**Smim8 Small integral membrane protein 8, Rattus norvegicus**

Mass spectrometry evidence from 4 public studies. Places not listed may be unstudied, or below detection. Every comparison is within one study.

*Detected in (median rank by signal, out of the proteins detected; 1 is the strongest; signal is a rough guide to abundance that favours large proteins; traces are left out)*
kidney tubules: #1800 of 5900 (1 study)
heart: #3200 of 6500 (2 studies, 2100 to 4400)
left ventricle: #3400 of 5400 (1 study)
right ventricle: #3600 of 5300 (1 study)